# mhpF – Acetaldehyde dehydrogenase in Escherichia coli [P77580]

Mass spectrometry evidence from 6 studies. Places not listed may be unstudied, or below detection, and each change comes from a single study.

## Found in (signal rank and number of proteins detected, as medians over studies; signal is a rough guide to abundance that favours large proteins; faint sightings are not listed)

  cultured cells [#1500 of 2400 (4 studies, 1000 to 1700)]
  cultured cells (Escherichia coli with Escherichia virus T7) [#1600 of 2700 (1 study)]

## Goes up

  Escherichia coli K-12 DH5α cells grown in M9LB medium; early stationary phase vs exponential phase: 3.7x (n=3)